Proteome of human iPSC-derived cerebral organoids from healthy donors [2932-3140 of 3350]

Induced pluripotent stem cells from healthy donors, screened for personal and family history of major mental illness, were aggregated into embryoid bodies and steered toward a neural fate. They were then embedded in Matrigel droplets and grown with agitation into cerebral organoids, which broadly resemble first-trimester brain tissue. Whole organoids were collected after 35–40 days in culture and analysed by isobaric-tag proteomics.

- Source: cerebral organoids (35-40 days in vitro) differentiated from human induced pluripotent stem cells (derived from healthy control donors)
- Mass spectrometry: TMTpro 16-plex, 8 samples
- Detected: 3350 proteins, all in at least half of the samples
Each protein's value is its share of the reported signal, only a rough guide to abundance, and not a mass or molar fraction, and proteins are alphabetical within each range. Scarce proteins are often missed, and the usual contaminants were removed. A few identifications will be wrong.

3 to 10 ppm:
- AACS – Acetoacetyl-CoA synthetase
- AAK1/BMP2K – AP2-associated protein kinase 1
- ABCF3 – ATP-binding cassette sub-family F member 3
- ACBD7 – Acyl-CoA-binding domain-containing protein 7
- ADSS1 – Adenylosuccinate synthetase isozyme 1
- AEBP1 – Adipocyte enhancer-binding protein 1
- AFAP1L2 – Actin filament-associated protein 1-like 2
- AHCTF1 – Protein ELYS
- ALDH1A2 – Retinal dehydrogenase 2
- ALG1 – Chitobiosyldiphosphodolichol beta-mannosyltransferase
- ALKBH5 – RNA demethylase ALKBH5
- ANAPC1 – Anaphase-promoting complex subunit 1
- ANGPTL1/ANGPTL2 – Angiopoietin-related protein 1
- ANO10 – Anoctamin-10
- ARHGEF1 – Rho guanine nucleotide exchange factor 1
- ATM – Serine-protein kinase ATM
- ATP6V0A2 – V-type proton ATPase 116 kDa subunit a 2
- ATP6V1D – V-type proton ATPase subunit D
- BABAM2 – BRISC and BRCA1-A complex member 2
- BAIAP2 – BAR/IMD domain-containing adapter protein 2
- BCAS3 – BCAS3 microtubule associated cell migration factor
- BDH1 – D-beta-hydroxybutyrate dehydrogenase, mitochondrial
- BID – BH3-interacting domain death agonist
- BPTF – Nucleosome-remodeling factor subunit BPTF
- BRD3 – Bromodomain-containing protein 3
- CACNA2D1 – Voltage-dependent calcium channel subunit alpha-2/delta-1
- CAMKK2 – Calcium/calmodulin-dependent protein kinase kinase 2
- CAPG – Macrophage-capping protein
- CCNK – Cyclin-K
- CDC40 – Pre-mRNA-processing factor 17
- CHID1 – Chitinase domain-containing protein 1
- CIP2A – Protein CIP2A
- CIT – Citron Rho-interacting kinase
- COG4 – Conserved oligomeric Golgi complex subunit 4
- COG6 – Conserved oligomeric Golgi complex subunit 6
- COMMD1 – COMM domain-containing protein 1
- COQ9 – Ubiquinone biosynthesis protein COQ9, mitochondrial
- CPLX2 – Complexin-2
- CPQ – Carboxypeptidase Q
- CPT1A – Carnitine O-palmitoyltransferase 1, liver isoform
- CRB2 – Protein crumbs homolog 2
- CSNK1A1/CSNK1A1L – Casein kinase I isoform alpha
- CSTF3 – Cleavage stimulation factor subunit 3
- CYFIP2 – Cytoplasmic FMR1-interacting protein 2
- DCTN5 – Dynactin subunit 5
- DDX52 – Probable ATP-dependent RNA helicase DDX52
- DDX56 – Probable ATP-dependent RNA helicase DDX56
- DHX29 – ATP-dependent RNA helicase DHX29
- DIDO1 – Death-inducer obliterator 1
- DNAJC2 – DnaJ homolog subfamily C member 2
- DPP7 – Dipeptidyl peptidase 2
- EEFSEC – Selenocysteine-specific elongation factor
- EHD4 – EH domain-containing protein 4
- ELMOD2 – ELMO domain-containing protein 2
- EPB41L5/EPB41L4B – Band 4.1-like protein 5
- EPHA2 – Ephrin type-A receptor 2
- ERBB2 – Receptor tyrosine-protein kinase erbB-2
- ERLEC1 – Endoplasmic reticulum lectin 1
- EXOC4 – Exocyst complex component 4
- EXOC6B – Exocyst complex component 6B
- FAM120A – Constitutive coactivator of PPAR-gamma-like protein 1
- FAM171A2 – Protein FAM171A2
- FANCD2 – Fanconi anemia group D2 protein
- FBXO2 – F-box only protein 2
- FKBP15 – FK506-binding protein 15
- FOXK1 – Forkhead box protein K1
- GFPT2 – Glutamine--fructose-6-phosphate aminotransferase [isomerizing] 2
- GMPPA – Mannose-1-phosphate guanylyltransferase regulatory subunit alpha
- GMPPB – Mannose-1-phosphate guanylyltransferase catalytic subunit beta
- GNAZ – Guanine nucleotide-binding protein G(z) subunit alpha
- GOLIM4 – Golgi integral membrane protein 4
- GPKOW – G-patch domain and KOW motifs-containing protein
- GPR89A/GPR89B – Golgi pH regulator A
- GSPT2 – Eukaryotic peptide chain release factor GTP-binding subunit ERF3B
- GTF2B – Transcription initiation factor IIB
- HARS2 – Histidine--tRNA ligase, mitochondrial
- HEXIM1/HEXIM2 – Protein HEXIM1
- HIBCH – 3-hydroxyisobutyryl-CoA hydrolase, mitochondrial
- HLTF – Helicase-like transcription factor
- HMCN1 – Hemicentin-1
- HTT – Huntingtin
- IGF1R – Insulin-like growth factor 1 receptor
- INPPL1 – Phosphatidylinositol 3,4,5-trisphosphate 5-phosphatase 2
- INTS9 – Integrator complex subunit 9
- IP6K1 – Inositol hexakisphosphate kinase 1
- IRF3 – Interferon regulatory factor 3
- ITGA2 – Integrin alpha-2
- ITM2C – Integral membrane protein 2C
- JAGN1 – Protein jagunal homolog 1
- KIF1A – Kinesin-like protein KIF1A
- KIF4A/KIF4B – Chromosome-associated kinesin KIF4A
- LACTB2 – Endoribonuclease LACTB2
- LENG8 – Leukocyte receptor cluster member 8
- LNPEP – Leucyl-cystinyl aminopeptidase
- LPAR1 – Lysophosphatidic acid receptor 1
- LSG1 – Large subunit GTPase 1 homolog
- LTN1 – E3 ubiquitin-protein ligase listerin
- MANBA – Beta-mannosidase
- MCRIP1 – Mapk-regulated corepressor-interacting protein 1
- MED24 – Mediator of RNA polymerase II transcription subunit 24
- MFF – Mitochondrial fission factor
- MFN2 – Mitofusin-2
- MKI67 – Proliferation marker protein Ki-67
- MRI1 – Methylthioribose-1-phosphate isomerase
- MRPL1 – Large ribosomal subunit protein uL1m
- MRPL14 – Large ribosomal subunit protein uL14m
- MRPL47 – Large ribosomal subunit protein uL29m
- MXRA7 – Matrix-remodeling-associated protein 7
- NAGLU – Alpha-N-acetylglucosaminidase
- NCAPG – Condensin complex subunit 3
- NDUFAF4 – NADH dehydrogenase [ubiquinone] 1 alpha subcomplex assembly factor 4
- NDUFV2 – NADH dehydrogenase [ubiquinone] flavoprotein 2, mitochondrial
- NEB – Nebulin
- NHP2 – H/ACA ribonucleoprotein complex subunit 2
- NOL6 – Nucleolar protein 6
- NOP9 – Nucleolar protein 9
- NUDT16 – U8 snoRNA-decapping enzyme
- NUP188 – Nucleoporin NUP188
- NUP85 – Nuclear pore complex protein Nup85
- OAF – Out at first protein homolog
- OSBPL11/OSBPL10 – Oxysterol-binding protein-related protein 11
- PAK4 – Serine/threonine-protein kinase PAK 4
- PALM2AKAP2 – PALM2-AKAP2 fusion protein
- PARD3 – Partitioning defective 3 homolog
- PARN – Poly(A)-specific ribonuclease PARN
- PBXIP1 – Pre-B-cell leukemia transcription factor-interacting protein 1
- PHF14 – PHD finger protein 14
- PIGT – GPI-anchor transamidase component PIGT
- PKP2 – Plakophilin-2
- PLXNB1 – Plexin-B1
- POLB – DNA polymerase beta
- POLD3 – DNA polymerase delta subunit 3
- PPCS – Phosphopantothenate--cysteine ligase
- PPFIA1 – Liprin-alpha-1
- PPIL4 – Peptidyl-prolyl cis-trans isomerase-like 4
- PPP3CB – Serine/threonine-protein phosphatase 2B catalytic subunit beta isoform
- PPP4R3A – Serine/threonine-protein phosphatase 4 regulatory subunit 3A
- PPP6R3 – Serine/threonine-protein phosphatase 6 regulatory subunit 3
- PRKAB1/PRKAB2 – 5'-AMP-activated protein kinase subunit beta-1
- PRKACB – cAMP-dependent protein kinase catalytic subunit beta
- PTGES2 – Prostaglandin E synthase 2
- PUM3 – Pumilio homolog 3
- QRSL1 – Glutamyl-tRNA(Gln) amidotransferase subunit A, mitochondrial
- QSOX2 – Sulfhydryl oxidase 2
- RAB3B – Ras-related protein Rab-3B
- RAB3D – Ras-related protein Rab-3D
- RABL2B/RABL2A – Rab-like protein 2B
- RABL6 – Rab-like protein 6
- RALGPS2 – Ras-specific guanine nucleotide-releasing factor RalGPS2
- RBBP5 – Retinoblastoma-binding protein 5
- RBM15B – Putative RNA-binding protein 15B
- RBM27 – RNA-binding protein 27
- REPS1 – RalBP1-associated Eps domain-containing protein 1
- RHOT2 – Mitochondrial Rho GTPase 2
- RING1 – E3 ubiquitin-protein ligase RING1
- ROBO2 – Roundabout homolog 2
- RPAP1 – RNA polymerase II-associated protein 1
- RPF2 – Ribosome production factor 2 homolog
- RPRD2 – Regulation of nuclear pre-mRNA domain-containing protein 2
- RRP15 – RRP15-like protein
- RSF1 – Remodeling and spacing factor 1
- RUFY1 – RUN and FYVE domain-containing protein 1
- RWDD4 – RWD domain-containing protein 4
- RXRA/RXRB/RXRG – Retinoic acid receptor RXR-alpha
- S100A14 – Protein S100-A14
- SACS – Sacsin
- SEPTIN10 – Septin-10
- SETD3 – Actin-histidine N-methyltransferase
- SF3B4 – Splicing factor 3B subunit 4
- SIAE – Sialate O-acetylesterase
- SLC25A22 – Mitochondrial glutamate carrier 1
- SLC27A2 – Long-chain fatty acid transport protein 2
- SLC39A10 – Zinc transporter ZIP10
- SMC6 – Structural maintenance of chromosomes protein 6
- SMPD4 – Sphingomyelin phosphodiesterase 4
- SNX9 – Sorting nexin-9
- SPART – Spartin
- SPR – Sepiapterin reductase
- SSBP3 – Single-stranded DNA-binding protein 3
- STAT2 – Signal transducer and activator of transcription 2
- TAF7 – Transcription initiation factor TFIID subunit 7
- TARS3 – Threonine--tRNA ligase 2, cytoplasmic
- TBC1D4 – TBC1 domain family member 4
- TCEAL3/TCEAL5/TCEAL6 – Transcription elongation factor A protein-like 3
- THY1 – Thy-1 membrane glycoprotein
- TPM4
- TRIP13 – Pachytene checkpoint protein 2 homolog
- TRMT6 – tRNA (adenine(58)-N(1))-methyltransferase non-catalytic subunit TRM6
- TUBA4A – Tubulin alpha-4A chain
- TUBAL3 – Tubulin alpha chain-like 3
- UBE4B – Ubiquitin conjugation factor E4 B
- USP48 – Ubiquitin carboxyl-terminal hydrolase 48
- UTP18 – U3 small nucleolar RNA-associated protein 18 homolog
- UTP4 – U3 small nucleolar RNA-associated protein 4 homolog
- VIRMA – Protein virilizer homolog
- VPS13A – Intermembrane lipid transfer protein VPS13A
- VPS18 – Vacuolar protein sorting-associated protein 18 homolog
- VPS26C – Vacuolar protein sorting-associated protein 26C
- VPS52 – Vacuolar protein sorting-associated protein 52 homolog
- WAPL – Wings apart-like protein homolog
- WASHC5 – WASH complex subunit 5
- WDHD1 – WD repeat and HMG-box DNA-binding protein 1
- WDR33 – pre-mRNA 3' end processing protein WDR33
- WDR46 – WD repeat-containing protein 46
- WNT8B/WNT2/WNT2B – Protein Wnt-8b
- WTAP – Pre-mRNA-splicing regulator WTAP
- XPO4 – Exportin-4
- ZCCHC8 – Zinc finger CCHC domain-containing protein 8
- ZMPSTE24 – CAAX prenyl protease 1 homolog